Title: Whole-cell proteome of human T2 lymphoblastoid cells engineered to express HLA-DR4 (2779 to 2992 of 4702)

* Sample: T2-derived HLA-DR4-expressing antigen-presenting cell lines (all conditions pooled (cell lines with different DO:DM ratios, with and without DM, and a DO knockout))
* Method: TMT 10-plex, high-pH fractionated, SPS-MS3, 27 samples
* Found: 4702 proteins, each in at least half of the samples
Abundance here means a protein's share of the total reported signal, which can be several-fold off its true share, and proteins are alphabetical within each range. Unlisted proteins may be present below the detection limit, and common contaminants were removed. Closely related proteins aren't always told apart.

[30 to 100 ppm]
* A0A140VJR2 (Testicular tissue protein Li 138)
* A0A140VK05 (Testicular secretory protein Li 5)
* A8K005 (cDNA FLJ77896, highly similar to Homo sapiens Ras homolog enriched in brain (RHEB), mRNA)
* A8K228 (cDNA FLJ77874, highly similar to Homo sapiens glycine C-acetyltransferase (2-amino-3-ketobutyrate coenzyme A ligase), mRNA)
* A8K319 (cDNA FLJ76655, highly similar to Homo sapiens tripartite motif-containing 22, mRNA)
* A8KAP0 (cDNA FLJ75279, highly similar to Homo sapiens elongation factor RNA polymerase II (ELL), mRNA)
* AARS2 (Alanine--tRNA ligase, mitochondrial)
* ABRAXAS2 (BRISC complex subunit Abraxas 2)
* ACAP1 (Arf-GAP with coiled-coil, ANK repeat and PH domain-containing protein 1)
* ACO1 (Cytoplasmic aconitate hydratase)
* ACOT13 (Acyl-coenzyme A thioesterase 13)
* ACSF2 (Medium-chain acyl-CoA ligase ACSF2, mitochondrial)
* APPL1 (DCC-interacting protein 13-alpha)
* ASAH1 (N-acylsphingosine amidohydrolase (Acid ceramidase) 1, isoform CRA_c)
* ATG2B (Autophagy-related protein 2 homolog B)
* ATP13A1 (Endoplasmic reticulum transmembrane helix translocase)
* ATP2B4 (Plasma membrane calcium-transporting ATPase 4)
* ATP5MG (ATP synthase F(0) complex subunit g, mitochondrial)
* B2R6F5 (Protein XRP2)
* B2R6V6 (cDNA, FLJ93138, highly similar to Homo sapiens chemokine (C-C motif) receptor 7 (CCR7), mRNA)
* B2R8X4 (cDNA, FLJ94105, highly similar to Homo sapiens GA binding protein transcription factor, alpha subunit 60kDa (GABPA), mRNA)
* B2R9Y2 (Nuclear speckle splicing regulatory protein 1)
* B2RAN0 (cDNA, FLJ95010, highly similar to Homo sapiens Bloom syndrome (BLM), mRNA)
* B2RDK5 (cDNA, FLJ96655, highly similar to Homo sapiens stromal membrane-associated protein 1 (SMAP1), mRNA)
* B2RDK6 (cDNA, FLJ96656, highly similar to Homo sapiens SPFH domain family, member 1 (SPFH1), mRNA)
* B3KRW4 (cDNA FLJ34980 fis, clone OCBBF2000522, highly similar to Rab GTPase-binding effector protein 2)
* B3KTT0 (cDNA FLJ38675 fis, clone IMR322000243, highly similar to Nucleoporin Nup43)
* B3KXN9 (cDNA FLJ45793 fis, clone NT2RI2009233)
* B4E1N4 (cDNA FLJ61695, highly similar to Glioma tumor suppressor candidate region gene 2 protein)
* BATF (Basic leucine zipper transcriptional factor ATF-like)
* BCCIP (BRCA2 and CDKN1A-interacting protein)
* BCL2L13 (Bcl-2-like protein 13)
* BIRC6 (Dual E2 ubiquitin-conjugating enzyme/E3 ubiquitin-protein ligase BIRC6)
* BPHL (Serine hydrolase BPHL)
* BTBD14B (BTB (POZ) domain containing 14B, isoform CRA_a)
* C11orf68 (UPF0696 protein C11orf68)
* C12orf57 (Protein C10)
* C15orf24 (Chromosome 15 open reading frame 24, isoform CRA_b)
* C15orf39 (Uncharacterized protein C15orf39)
* C18orf55 (Chromosome 18 open reading frame 55, isoform CRA_b)
* C1orf174 (UPF0688 protein C1orf174)
* C2orf33 (Chromosome 2 open reading frame 33, isoform CRA_a)
* C9orf32 (Chromosome 9 open reading frame 32, isoform CRA_a)
* CADM1 (Cell adhesion molecule 1 isoform A)
* CBL (E3 ubiquitin-protein ligase CBL)
* CCDC50 (Coiled-coil domain-containing protein 50)
* CD40 (Tumor necrosis factor receptor superfamily member 5)
* CD83 (CD83 antigen)
* CDK12 (Cyclin-dependent kinase 12)
* CHD1 (Chromodomain-helicase-DNA-binding protein 1)
* CHURC1 (Churchill domain containing 1, isoform CRA_b)
* CKS2 (Cyclin-dependent kinases regulatory subunit 2)
* CLPB (ClpB caseinolytic peptidase B homolog (E. coli), isoform CRA_a)
* CLTB (Clathrin, light polypeptide (Lcb), isoform CRA_c)
* COG5 (Conserved oligomeric Golgi complex subunit 5)
* COPS6 (COP9 signalosome complex subunit 6)
* CREB5 (Cyclic AMP-responsive element-binding protein 5)
* CTNND1 (Catenin delta-1)
* CWF19L1 (CWF19-like 1 cell cycle control isoform 1)
* CYB5R2 (NADH-cytochrome b5 reductase 2)
* DDX55 (ATP-dependent RNA helicase DDX55)
* DHRS4 (Dehydrogenase/reductase SDR family member 4)
* DKFZp686C0249 (Oxysterol-binding protein)
* DKFZp686D10173 (DNA-directed RNA polymerase subunit beta)
* DNAJC2 (DnaJ homolog subfamily C member 2)
* DNPH1 (5-hydroxymethyl-dUMP N-hydrolase)
* DRAP1 (Dr1-associated corepressor)
* EARS2 (Nondiscriminating glutamyl-tRNA synthetase EARS2, mitochondrial)
* EIF2B4 (Translation initiation factor eIF-2B subunit delta)
* ELOVL5 (Elongation of very long chain fatty acids protein)
* ELP6 (Elongator complex protein 6)
* EMC3 (ER membrane protein complex subunit 3)
* EML3 (Echinoderm microtubule associated protein like 3, isoform CRA_e)
* ENO2 (ENO2 protein)
* EXOC5 (Exocyst complex component 5)
* FAM107B (Protein FAM107B)
* FAM118B (Protein FAM118B)
* FAM241A (Uncharacterized protein FAM241A)
* FCHO1 (F-BAR domain only protein 1)
* FGD3 (FYVE, RhoGEF and PH domain containing 3, isoform CRA_a)
* FKBP11 (Peptidyl-prolyl cis-trans isomerase FKBP11)
* FN3KRP (Fructosamine-3-kinase-related protein, isoform CRA_a)
* FUNDC2 (FUN14 domain-containing protein 2)
* FXR2 (RNA-binding protein FXR2)
* GBP4 (Guanylate-binding protein 4)
* GCC2 (GRIP and coiled-coil domain-containing protein 2)
* GCLC (Glutamate-cysteine ligase)
* GINS3 (GINS complex subunit 3 isoform 1)
* GMDS (GDP-mannose 4,6 dehydratase)
* GNE (UDP-N-acetylglucosamine-2-epimerase / N-acetylmannosamine kinase)
* GNL1 (Guanine nucleotide binding protein-like 1, isoform CRA_a)
* GPKOW (G-patch domain and KOW motifs-containing protein)
* GPN2 (GPN-loop GTPase 2)
* GSTM2 (Glutathione S-transferase Mu 2)
* HERC2 (E3 ubiquitin-protein ligase HERC2)
* HGH1 (Protein HGH1 homolog)
* HLA-DOB (HLA class II histocompatibility antigen, DO beta chain)
* INF2 (Inverted formin-2)
* INOC1 (INO80 complex homolog 1 (S. cerevisiae), isoform CRA_b)
* INPPL1 (Phosphatidylinositol 3,4,5-trisphosphate 5-phosphatase 2)
* IRF5 (Interferon regulatory factor 5)
* ISG20 (Interferon-stimulated gene 20 kDa protein)
* KANK1 (KN motif and ankyrin repeat domain-containing protein 1)
* KIAA1704 (KIAA1704, isoform CRA_a)
* KPNA1 (Importin subunit alpha-5)
* KTI12 (Protein KTI12 homolog)
* L2HGDH (L-2-hydroxyglutarate dehydrogenase, mitochondrial)
* LAMTOR1 (Ragulator complex protein LAMTOR1)
* LARP7 (La-related protein 7)
* LCLAT1 (Lysocardiolipin acyltransferase 1)
* LIMD2 (LIM domain-containing protein 2)
* LRRFIP2 (Leucine-rich repeat flightless-interacting protein 2)
* LRWD1 (Leucine-rich repeat and WD repeat-containing protein 1)
* LSM4 (U6 snRNA-associated Sm-like protein LSm4)
* LSM7 (U6 snRNA-associated Sm-like protein LSm7)
* LTN1 (E3 ubiquitin-protein ligase listerin)
* MED25 (Mediator of RNA polymerase II transcription subunit 25)
* MNAT1 (Menage a trois homolog 1, cyclin H assembly factor (Xenopus laevis), isoform CRA_a)
* MRPL35 (Large ribosomal subunit protein bL35m)
* MRPL43 (Large ribosomal subunit protein mL43)
* MRPL58 (Large ribosomal subunit protein mL62)
* MSTO1 (Protein misato homolog 1)
* MTF2 (Metal-response element-binding transcription factor 2)
* NDRG3 (Protein NDRG3)
* NDUFA13 (NADH dehydrogenase [ubiquinone] 1 alpha subcomplex subunit 13)
* NDUFAF4 (NADH dehydrogenase [ubiquinone] 1 alpha subcomplex assembly factor 4)
* NDUFB10 (NADH dehydrogenase (Ubiquinone) 1 beta subcomplex, 10, 22kDa, isoform CRA_b)
* NDUFS4 (NADH dehydrogenase (Ubiquinone) Fe-S protein 4, 18kDa (NADH-coenzyme Q reductase))
* NGDN (Neuroguidin)
* NIF3L1 (NIF3-like protein 1)
* NIP7 (60S ribosome subunit biogenesis protein NIP7 homolog)
* NIT1 (Deaminated glutathione amidase)
* NOSIP (Nitric oxide synthase-interacting protein)
* NRAS (Neuroblastoma RAS viral (V-ras) oncogene homolog)
* NSMCE1 (Non-structural maintenance of chromosomes element 1 homolog)
* OCIAD1 (OCIA domain-containing protein 1)
* ORC5L (Origin recognition complex, subunit 5-like (Yeast))
* OTULIN (Ubiquitin thioesterase otulin)
* PAFAH1B3 (Platelet-activating factor acetylhydrolase, isoform Ib, gamma subunit 29kDa, isoform CRA_a)
* PAPD5 (PAP associated domain containing 5)
* PCCA (Propionyl-CoA carboxylase alpha chain, mitochondrial)
* PDIA5 (Protein disulfide-isomerase A5)
* PDPK1 (3-phosphoinositide-dependent protein kinase 1)
* PFDN5 (Prefoldin subunit 5)
* PHAX (Phosphorylated adapter RNA export protein)
* PLBD2 (Putative phospholipase B-like 2)
* POLR2H (DNA-directed RNA polymerases I, II, and III subunit RPABC3)
* POP1 (Processing of 1, ribonuclease P/MRP subunit (S. cerevisiae))
* PTBP3 (Polypyrimidine tract-binding protein 3)
* PTGR2 (Prostaglandin reductase 2)
* PTPN13 (Tyrosine-protein phosphatase non-receptor type 13)
* PYCRL (Pyrroline-5-carboxylate reductase)
* QSOX2 (Sulfhydryl oxidase 2)
* RABGGTB (Geranylgeranyl transferase type-2 subunit beta)
* RAPGEF1 (Rap guanine nucleotide exchange factor 1)
* RBM42 (RNA-binding protein 42)
* RBMX2 (RNA-binding motif protein, X-linked 2)
* REPS1 (RalBP1-associated Eps domain-containing protein 1)
* RFC1 (Replication factor C subunit 1)
* RIDA (2-iminobutanoate/2-iminopropanoate deaminase)
* RILPL2 (RILP-like protein 2)
* RMND5A (E3 ubiquitin-protein transferase RMND5A)
* RPTOR (Regulatory-associated protein of mTOR)
* RPUSD2 (Pseudouridylate synthase RPUSD2)
* RSRC1 (Serine/Arginine-related protein 53)
* RXRB (Retinoid X receptor beta isoform 2)
* S100A6 (Protein S100-A6)
* SAMSN1 (SAM domain-containing protein SAMSN-1)
* SARM1 (NAD(+) hydrolase SARM1)
* SCPEP1 (Retinoid-inducible serine carboxypeptidase)
* SEC24D (Protein transport protein Sec24D)
* SERF2 (Small EDRK-rich factor 2)
* SETX (Probable helicase senataxin)
* SFXN2 (Sideroflexin-2)
* SHC1 (SHC-transforming protein 1)
* SHINC3 (SHINC3)
* SLC15A4 (Solute carrier family 15 member 4)
* SLC27A4 (Solute carrier family 27 (Fatty acid transporter), member 4, isoform CRA_a)
* SMAD1 (Mothers against decapentaplegic homolog 1)
* SMN1 (Survival motor neuron protein)
* SNRPD1 (Small nuclear ribonucleoprotein Sm D1)
* SP110 (Sp110 nuclear body protein)
* SPG21 (Spastic paraplegia 21 (Autosomal recessive, Mast syndrome), isoform CRA_a)
* SQSTM1 (Sequestosome-1)
* STAT2 (Signal transducer and activator of transcription)
* STOM (Stomatin)
* SURF4 (Surfeit locus protein 4)
* TACC3 (Transforming acidic coiled-coil-containing protein 3)
* TAF1 (Transcription initiation factor TFIID subunit 1)
* THNSL1 (Threonine synthase-like 1)
* TIMM50 (Translocase of inner mitochondrial membrane 50 homolog (Yeast), isoform CRA_b)
* TJP2 (Tight junction protein 2 (Zona occludens 2), isoform CRA_a)
* TMEM113 (Transmembrane protein 113, isoform CRA_a)
* TMEM205 (Transmembrane protein 205)
* TNFAIP8L2 (Tumor necrosis factor alpha-induced protein 8-like protein 2)
* TNIP1 (TNFAIP3-interacting protein 1)
* TOLLIP (TOLLIP protein)
* TRAPPC5 (Trafficking protein particle complex subunit 5)
* TRIM56 (E3 ubiquitin-protein ligase TRIM56)
* TRMT5 (tRNA (guanine(37)-N(1))-methyltransferase)
* UAP1L1 (UDP-N-acetylhexosamine pyrophosphorylase-like protein 1)
* UBE2D3 (Ubiquitin-conjugating enzyme E2 D3)
* UQCRQ (Cytochrome b-c1 complex subunit 8)
* USP16 (Ubiquitin carboxyl-terminal hydrolase 16)
* UTP3 (Something about silencing protein 10)
* VPS53 (Vacuolar protein sorting-associated protein 53 homolog)
* VPS8 (Vacuolar protein sorting-associated protein 8 homolog)
* WAC (WW domain-containing adapter protein with coiled-coil)
* WASHC2A (WASH complex subunit 2A)
* WDFY1 (WD repeat and FYVE domain-containing protein 1)
* WDR70 (WD repeat-containing protein 70)
* YTHDF2 (YTH domain-containing family protein 2)
* ZC3H12D (Probable ribonuclease ZC3H12D)
* ZC3H8 (Zinc finger CCCH domain-containing protein 8)